**AQuaPorin or aquaglyceroporin related (aqp-4) in Caenorhabditis elegans [G5EEK0]**

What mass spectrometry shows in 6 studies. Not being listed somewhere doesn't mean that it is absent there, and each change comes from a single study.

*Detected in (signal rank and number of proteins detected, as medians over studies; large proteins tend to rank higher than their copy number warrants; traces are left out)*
  intestine; rank 1000 of 2100 (1 study)
  whole body; rank 2500 of 4900 (2 studies, 2500 to 2600)
  whole animal; rank 2900 of 6000 (1 study)
  young adult; rank 2700 of 4900 (1 study)
  whole organism; rank 2900 of 5300 (1 study)

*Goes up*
  adult day 12 vs adult day 2, both control RNAi — whole adult Caenorhabditis elegans worms fed E. coli HT115 — 1.9-fold (n=5)

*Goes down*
  ufd-3 mutant vs wild type — whole Caenorhabditis elegans worms — 1.6-fold (n=3)
  day 5 vs day 1 of adulthood, wild type — whole adult C. elegans worms — 2.6-fold (n=4)

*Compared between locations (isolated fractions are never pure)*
  gonad vs intestine, single-worm tissue — Caenorhabditis elegans — quantified only in intestine, 1 worm (n=6)
  gonad vs intestine, tissue pooled from five worms — Caenorhabditis elegans — quantified only in intestine, 5 worms (n=4)